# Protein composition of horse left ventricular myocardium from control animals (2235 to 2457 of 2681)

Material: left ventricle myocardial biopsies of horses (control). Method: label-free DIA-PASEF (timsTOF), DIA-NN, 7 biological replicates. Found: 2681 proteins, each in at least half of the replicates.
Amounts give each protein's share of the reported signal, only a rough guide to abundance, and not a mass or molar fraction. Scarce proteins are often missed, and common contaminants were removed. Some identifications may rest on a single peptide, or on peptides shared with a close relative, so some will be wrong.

| Gene | Protein | Amount (ppm) |
| --- | --- | --- |
| SLC16A1 | Solute carrier family 16 member 1 | 14 |
| EPS15L1 | Epidermal growth factor receptor pathway substrate 15 like 1 | 14 |
| OARD1 | O-acyl-ADP-ribose deacylase 1 | 14 |
| PGPEP1 | Pyroglutamyl-peptidase I | 14 |
| GNS | N-acetylglucosamine-6-sulfatase | 14 |
| BCAP31 | B-cell receptor-associated protein | 14 |
| NUDCD1 | NudC domain-containing protein 1 | 14 |
| RPL13 | Isoform of A0A9L0SII4, 60S ribosomal protein L13 | 14 |
| PDLIM4 | Isoform of A0A3Q2H7C0, PDZ and LIM domain 4 | 14 |
| COPS7A | Isoform of A0A9L0TN78, COP9 signalosome subunit 7A | 14 |
| C7H11orf58 | Chromosome 7 C11orf58 homolog | 14 |
| LSM4 | Isoform of A0A9L0TJJ8, U6 snRNA-associated Sm-like protein LSm4 | 14 |
| PSMB10 | Proteasome subunit beta | 14 |
| METAP2 | Methionine aminopeptidase 2 | 14 |
| AASDHPPT | L-aminoadipate-semialdehyde dehydrogenase-phosphopantetheinyl transferase | 14 |
| EFTUD2 | Isoform of F6VUI6, Elongation factor Tu GTP binding domain containing 2 | 14 |
| CTSV | Isoform of F7BPX8, Cathepsin V | 14 |
| AIMP2 | Isoform of F7D5D9, Aminoacyl tRNA synthase complex-interacting multifunctional protein 2 | 14 |
| CISD2 | Isoform of A0A9L0T0U5, CDGSH iron sulfur domain 2 | 14 |
| MRPS27 | Isoform of F6TCA0, Mitochondrial ribosomal protein S27 | 14 |
| TMSB10 | Thymosin beta-10 | 14 |
| LOC111772382 | Large ribosomal subunit protein uL1m | 14 |
| P02801 | Metallothionein-1B | 14 |
| CLTA | Isoform of A0A5F5PEW2, Clathrin light chain A | 14 |
| ERI3 | Isoform of F7C592, ERI1 exoribonuclease family member 3 | 14 |
| KIF1C | Isoform of F6PRX7, Kinesin family member 1C | 14 |
| SNRPB2 | Small nuclear ribonucleoprotein polypeptide B2 | 14 |
| ATG7 | Isoform of A0A3Q2LU36, Ubiquitin-like modifier-activating enzyme ATG7 | 14 |
| RPL3L | Isoform of F6TCN4, Ribosomal protein L3 like | 14 |
| TMEM11 | Transmembrane protein 11 | 14 |
| WDR26 | WD repeat domain 26 | 14 |
| OPTN | Optineurin | 14 |
| RAB35 | Isoform of A0A9L0SEM2, RAB35, member RAS onco family | 14 |
| RBKS | Isoform of A0A9L0RSP9, Ribokinase | 14 |
| APP | Isoform of A0A3Q2IKB0, Amyloid-beta A4 protein | 14 |
| PLEKHA2 | Isoform of A0A9L0T7G6, Pleckstrin homology domain containing A2 | 14 |
| MAIP1 | Matrix AAA peptidase interacting protein 1 | 14 |
| DGUOK | Deoxyguanosine kinase | 14 |
| JPT2 | Isoform of A0A9L0THN8, Jupiter microtubule associated homolog 2 | 14 |
| FBXO3 | Isoform of A0A9L0T5G9, F-box protein 3 | 14 |
| CBX5 | Chromobox 5 | 14 |
| PRXL2A | Isoform of A0A3Q2HK42, Peroxiredoxin like 2A | 13 |
| RAB5A | Isoform of F6Z904, RAB5A, member RAS onco family | 13 |
| OTUB1 | Isoform of A0A5F5PH49, OTU deubiquitinase, ubiquitin aldehyde binding 1 | 13 |
| OSBPL9 | Isoform of A0A9L0RIJ2, Oxysterol-binding protein | 13 |
| PARS2 | Prolyl-tRNA synthetase 2, mitochondrial | 13 |
| TMEM106B | Isoform of F7C586, Transmembrane protein 106B | 13 |
| MAPK9 | Isoform of A0A9L0TTG2, Stress-activated protein kinase JNK | 13 |
| MRPS2 | Mitochondrial ribosomal protein S2 | 13 |
| POSTN | Isoform of F6Y0G5, Periostin | 13 |
| TMED4 | Transmembrane p24 trafficking protein 4 | 13 |
| PARVA | Parvin alpha | 13 |
| DPH5 | Isoform of F7AIU7, Diphthamide biosynthesis 5 | 13 |
| MCFD2 | Isoform of F7DNX7, Multiple coagulation factor deficiency 2, ER cargo receptor complex subunit | 13 |
| MTHFR | Methylenetetrahydrofolate reductase | 13 |
| PROCR | Isoform of F6WIE7, Protein C receptor | 13 |
| PALM | Isoform of A0A5F5Q334, Paralemmin | 13 |
| LOC105761007 | GB1/RHD3-type G domain-containing protein | 13 |
| SGCD | Isoform of A0A9L0R0W5, Sarcoglycan delta | 13 |
| UBFD1 | Isoform of A0A9L0RU32, Ubiquitin family domain containing 1 | 13 |
| A0A9L0RYQ4 | Serpin domain-containing protein | 13 |
| AGO1 | Argonaute RISC component 1 | 13 |
| SERPINB10 | Serpin family B member 10 | 13 |
| RNASET2 | Ribonuclease T2 | 13 |
| MAP1A | Microtubule associated protein 1A | 13 |
| SCARB2 | Isoform of A0A3Q2LUF6, Scavenger receptor class B member 2 | 13 |
| SURF4 | Isoform of A0A9L0SKY1, Surfeit locus protein 4 | 13 |
| TJP2 | Isoform of A0A3Q2HXA2, Tight junction protein 2 | 13 |
| MTIF3 | Isoform of F6X1C9, Mitochondrial translational initiation factor 3 | 13 |
| HDGFL2 | Isoform of A0A3Q2L8N9, HDGF like 2 | 13 |
| IPO5 | Isoform of F7C5S4, Importin 5 | 13 |
| CASP3 | Isoform of F7A730, Caspase 3 | 13 |
| DCK | Isoform of F6X3X8, Deoxycytidine kinase | 13 |
| SUGCT | Isoform of A0A9L0T6D3, Succinyl-CoA:glutarate-CoA transferase | 13 |
| CYB5B | Isoform of F7CC72, Cytochrome b5 type B | 13 |
| BTF3 | Isoform of A0A9L0TFZ6, Basic transcription factor 3 | 13 |
| RPL38 | Isoform of A0A9L0RY69, Ribosomal protein L38 | 13 |
| NUBP1 | Isoform of F6T7P0, Cytosolic Fe-S cluster assembly factor NUBP1 | 13 |
| PAM16 | Presequence translocase associated motor 16 | 13 |
| AP2A2 | Isoform of A0A9L0R5S8, Adaptor related protein complex 2 subunit alpha 2 | 13 |
| YTHDF3 | Isoform of A0A9L0R930, YTH domain-containing family protein | 13 |
| EIF3J | Isoform of A0A9L0RMK0, Eukaryotic translation initiation factor 3 subunit J | 13 |
| UFD1 | Ubiquitin recognition factor in ER associated degradation 1 | 13 |
| PPP3R1 | Isoform of A0A3Q2H6M8, Protein phosphatase 3 regulatory subunit B, alpha | 13 |
| PYCARD | Isoform of F6RLH2, PYD and CARD domain containing | 13 |
| LOC100068926 | Globin B1 | 13 |
| ANKRD16 | Isoform of F7E0J7, Ankyrin repeat domain 16 | 13 |
| ARCN1 | Isoform of A0A5F5PT82, Coatomer subunit delta | 13 |
| LAMTOR2 | Late endosomal/lysosomal adaptor, MAPK and MTOR activator 2 | 13 |
| AHSP | Alpha hemoglobin stabilizing protein | 13 |
| SEC31A | Isoform of F6Q3I9, SEC31 homolog A, COPII coat complex component | 13 |
| OPA3 | Isoform of F7A1N9, Outer mitochondrial membrane lipid metabolism regulator OPA3 | 13 |
| CLPB | Isoform of A0A5F5Q008, Caseinolytic mitochondrial matrix peptidase chaperone subunit B | 13 |
| RAPGEF1 | Isoform of A0A5F5PFQ7, Rap guanine nucleotide exchange factor 1 | 12 |
| PECAM1 | Isoform of A0A9L0SKG7, Platelet and endothelial cell adhesion molecule 1 | 12 |
| PRKAG1 | Isoform of F6ZS28, Protein kinase AMP-activated non-catalytic subunit gamma 1 | 12 |
| RANBP3 | Isoform of A0A3Q2H7Y4, RAN binding protein 3 | 12 |
| MAP1B | Microtubule associated protein 1B | 12 |
| ATP6V1E2 | ATPase H+ transporting V1 subunit E2 | 12 |
| TIMM44 | Isoform of A0A9L0RWT6, Mitochondrial import inner membrane translocase subunit TIM44 | 12 |
| IGBP1 | Immunoglobulin binding protein 1 | 12 |
| KMT2D | Isoform of A0A9L0RW12, [histone H3]-lysine(4) N-methyltransferase | 12 |
| CRYZL1 | Isoform of A0A9L0RTQ2, Crystallin zeta like 1 | 12 |
| PPP1R12A | Isoform of F6UWT0, Protein phosphatase 1 regulatory subunit | 12 |
| RNF123 | Isoform of F6TXP6, Ring finger protein 123 | 12 |
| NUDT18 | Nudix hydrolase 18 | 12 |
| TIMM10B | Translocase of inner mitochondrial membrane 10B | 12 |
| SEC23IP | SEC23 interacting protein | 12 |
| DNM1L | Isoform of A0A5F5PND8, Dynamin 1 like | 12 |
| TSR2 | Pre-rRNA-processing protein TSR2 homolog | 12 |
| SEC23A | Protein transport protein SEC23 | 12 |
| UQCC1 | Isoform of A0A9L0RRQ9, Ubiquinol-cytochrome c reductase complex assembly factor 1 | 12 |
| RBFOX2 | Isoform of A0A9L0TEB4, RNA binding protein fox-1 homolog 2 | 12 |
| DTD2 | D-aminoacyl-tRNA deacylase 2 | 12 |
| THTPA | Thiamine-triphosphatase | 12 |
| MRAS | Muscle RAS onco homolog | 12 |
| RMDN1 | Isoform of A0A3Q2HGE6, Regulator of microtubule dynamics 1 | 12 |
| MAPK12 | mitogen-activated protein kinase | 12 |
| CARM1 | Histone-arginine methyltransferase CARM1 | 12 |
| DYNLT1 | Isoform of F6XFJ1, Dynein light chain Tctex-type 1 | 12 |
| PTAR1 | Isoform of A0A9L0STE6, Protein prenyltransferase alpha subunit repeat containing 1 | 12 |
| DHX36 | Isoform of F6Q4S1, RNA helicase | 12 |
| RBMX | RNA binding motif protein X-linked | 12 |
| BTF3L4 | Isoform of A0A9L0RB63, Transcription factor BTF3 | 12 |
| MRPS31 | Small ribosomal subunit protein mS31 | 12 |
| ANK2 | Isoform of F6SQP2, Ankyrin 2 | 12 |
| UBE2M | Ubiquitin conjugating enzyme E2 M | 12 |
| LOC100061763 | Pregnancy zone protein | 12 |
| MRPL35 | Large ribosomal subunit protein bL35m | 11 |
| PRPF38B | Pre-mRNA processing factor 38B | 11 |
| CAPZA2 | F-actin-capping protein subunit alpha-2 | 11 |
| SPR | Sepiapterin reductase | 11 |
| PPP1R14A | Isoform of F6ZGW6, Protein phosphatase 1 regulatory subunit 14 | 11 |
| MAPKAPK2 | Isoform of F6X3P7, non-specific serine/threonine protein kinase | 11 |
| PHLDB2 | Isoform of A0A3Q2HNL8, Pleckstrin homology like domain family B member 2 | 11 |
| DHRS7C | Dehydrogenase/reductase 7C | 11 |
| CSAD | Cysteine sulfinic acid decarboxylase | 11 |
| PGRMC2 | Progesterone receptor membrane component 2 | 11 |
| MTCP1 | Isoform of A0A9L0SJP2, Mature T cell proliferation 1 | 11 |
| RPL24 | Ribosomal protein L24 | 11 |
| FAM98A | Family with sequence similarity 98 member A | 11 |
| RRM1 | Isoform of F6YYG9, Ribonucleotide reductase catalytic subunit M1 | 11 |
| DNAJA1 | Isoform of A0A9L0TLS7, DnaJ heat shock protein family (Hsp40) member A1 | 11 |
| HDDC2 | 5'-deoxynucleotidase HDDC2 | 11 |
| DRA | MHC class II DR alpha chain | 11 |
| POR | Cytochrome p450 oxidoreductase | 11 |
| SEPHS1 | Isoform of F7CD67, Selenophosphate synthetase 1 | 11 |
| CHCHD2 | Isoform of F7DBR8, Coiled-coil-helix-coiled-coil-helix domain containing 2 | 11 |
| TIMMDC1 | Isoform of A0A9L0T225, Translocase of inner mitochondrial membrane domain containing 1 | 11 |
| A0A3Q2I2H1 | Ig-like domain-containing protein | 11 |
| PLOD3 | procollagen-lysine 5-dioxygenase | 11 |
| TMPO | Isoform of A0A5F5PV98, Thymopoietin | 11 |
| TOMM20 | Translocase of outer mitochondrial membrane 20 | 11 |
| TRIM47 | Isoform of F6YJP4, Tripartite motif containing 47 | 11 |
| THUMPD1 | THUMP domain containing 1 | 11 |
| CD63 | Isoform of F7CEQ2, Tetraspanin | 11 |
| CELF1 | Isoform of A0A9L0SXW3, CUGBP Elav-like family member 1 | 11 |
| HEXA | Isoform of F6T7J1, Beta-hexosaminidase | 11 |
| FNTB | Isoform of A0A9L0SUU3, Protein farnesyltransferase subunit beta | 11 |
| BCL2L13 | Isoform of F6QLG3, BCL2 like 13 | 11 |
| IST1 | Isoform of A0A9L0RKD3, IST1 homolog | 11 |
| DYNC1LI2 | Isoform of A0A9L0RYK1, Dynein light intermediate chain | 11 |
| LRSAM1 | Isoform of A0A9L0S374, Leucine rich repeat and sterile alpha motif containing 1 | 11 |
| GOLGA3 | Isoform of F6T175, Golgin A3 | 11 |
| PSPC1 | Paraspeckle component 1 | 11 |
| TP53RK | non-specific serine/threonine protein kinase | 11 |
| SNX1 | Isoform of A0A9L0SI41, Sorting nexin-1 | 11 |
| YOD1 | Ubiquitin thioesterase OTU | 11 |
| SAR1A | Secretion associated Ras related GTPase 1A | 10 |
| UBA2 | Isoform of A0A3Q2ICQ9, SUMO-activating enzyme subunit 2 | 10 |
| SMU1 | Isoform of A0A9L0RVU7, WD40 repeat-containing protein SMU1 | 10 |
| WIPI1 | Isoform of F7ARU7, WD repeat domain, phosphoinositide interacting 1 | 10 |
| CADM1 | Isoform of A0A5F5PGJ5, Cell adhesion molecule 1 | 10 |
| CRMP1 | Collapsin response mediator protein 1 | 10 |
| RCN3 | Reticulocalbin 3 | 10 |
| ARF6 | ADP-ribosylation factor 6 | 10 |
| ATRN | Isoform of F6YWX3, Attractin | 10 |
| SLC25A46 | Solute carrier family 25 member 46 | 10 |
| SERPINA10 | Serpin family A member 10 | 10 |
| MTRES1 | Isoform of A0A9L0SVI5, Mitochondrial transcription rescue factor 1 | 10 |
| SLAIN2 | SLAIN motif family member 2 | 10 |
| TAOK1 | Isoform of A0A9L0SSW8, TAO kinase 1 | 9.9 |
| NT5C3A | Isoform of F6U9S9, 5'-nucleotidase, cytosolic IIIA | 9.9 |
| EXOSC4 | Exosome component 4 | 9.8 |
| PSMG4 | Proteasome assembly chaperone 4 | 9.8 |
| SLC6A2 | Transporter | 9.8 |
| ATP5F1D | ATP synthase F1 subunit delta | 9.8 |
| ANKRD1 | Isoform of A0A3Q2HCU4, Ankyrin repeat domain 1 | 9.8 |
| COLGALT1 | Isoform of F6UJY8, Uncharacterized protein | 9.7 |
| PRKAG2 | Isoform of F6SMN4, Protein kinase AMP-activated non-catalytic subunit gamma 2 | 9.7 |
| NRP1 | Neuropilin | 9.7 |
| SYN1 | Isoform of F6XVE9, Synapsin I | 9.6 |
| NAPA | NSF attachment protein alpha | 9.6 |
| RPS24 | Isoform of A0A9L0TTA4, 40S ribosomal protein S24 | 9.6 |
| EIF3L | Isoform of F6TMT6, Eukaryotic translation initiation factor 3 subunit L | 9.6 |
| TMED2 | Transmembrane p24 trafficking protein 2 | 9.5 |
| PDCD6IP | Programmed cell death 6 interacting protein | 9.5 |
| COL21A1 | Isoform of A0A5F5PRC2, Collagen type XXI alpha 1 chain | 9.4 |
| CKAP4 | Cytoskeleton associated protein 4 | 9.4 |
| NRAP | Isoform of A0A3Q2HEC4, Nebulin related anchoring protein | 9.4 |
| TMEM177 | Isoform of F6QK19, Transmembrane protein 177 | 9.4 |
| NME3 | Nucleoside diphosphate kinase | 9.3 |
| OGT | Isoform of F6Z4I6, UDP-N-acetylglucosamine--peptide N-acetylglucosaminyltransferase 110 kDa subunit | 9.3 |
| SNX2 | Isoform of A0A9L0TKA0, Sorting nexin-2 | 9.3 |
| LSM14A | Isoform of A0A3Q2LLZ1, LSM14A mRNA processing body assembly factor | 9.3 |
| CIAO1 | Isoform of A0A9L0T9Z1, Cytosolic iron-sulfur assembly component 1 | 9.3 |
| TRA2A | Transformer 2 alpha homolog | 9.2 |
| ABAT | 4-aminobutyrate aminotransferase, mitochondrial | 9.2 |
| SIRT4 | Isoform of F7AG27, NAD-dependent protein lipoamidase sirtuin-4, mitochondrial | 9.2 |
| UBR1 | Ubiquitin protein ligase E3 component n-recognin 1 | 9.2 |
| PARP1 | Isoform of A0A3Q2HCI1, Poly | 9.2 |
| SNX18 | Sorting nexin 18 | 9.2 |
| RPL13A | Isoform of A0A9L0SLN1, Ribosomal protein L13a | 9.1 |
| DRB | MHC class II DR-beta chain | 9.1 |
| DCAF11 | Isoform of F6VSE4, DDB1 and CUL4 associated factor 11 | 9.1 |
| NPY | Neuropeptide Y | 9.1 |
| USP4 | Isoform of F6UHT1, Ubiquitin carboxyl-terminal hydrolase | 9 |
| A0A3Q2L058 | Ig-like domain-containing protein | 9 |
| LARP1 | La ribonucleoprotein 1, translational regulator | 8.9 |
| AHCYL1 | Isoform of A0A3Q2LCZ6, Adenosylhomocysteinase like 1 | 8.9 |
| ECSIT | ECSIT signaling integrator | 8.9 |
| MRRF | Isoform of A0A9L0REI5, Mitochondrial ribosome recycling factor | 8.8 |
| MTFR1L | Isoform of F6T814, Mitochondrial fission regulator 1 like | 8.8 |